## LAP3 (Cysteine proteinase 1, mitochondrial), Candida albicans [Q5A6L5]

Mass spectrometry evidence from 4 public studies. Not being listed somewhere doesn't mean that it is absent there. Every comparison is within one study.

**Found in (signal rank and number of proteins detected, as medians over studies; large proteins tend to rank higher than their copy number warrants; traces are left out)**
cultured cells	#400 of 3300 (1 study)
bone marrow-derived macrophages (Mus musculus with Candida albicans)	#2900 of 9300 (1 study)

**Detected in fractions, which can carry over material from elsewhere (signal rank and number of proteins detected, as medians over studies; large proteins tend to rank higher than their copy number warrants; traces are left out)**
biofilm, extracellular vesicles	#110 of 400 (1 study)

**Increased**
Candida albicans SC5314 cells; Lee medium vs YNB minimal medium: 7.2x (n=4)
Candida albicans SC5314 cells; Spider medium vs YNB minimal medium: 2.9x (n=4)
Candida albicans cells; gid5 deletion vs wild type: 2.1x (n=3)

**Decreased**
Candida albicans SC5314 cells; YNB-NAG vs YNB minimal medium: 2.6x (n=4)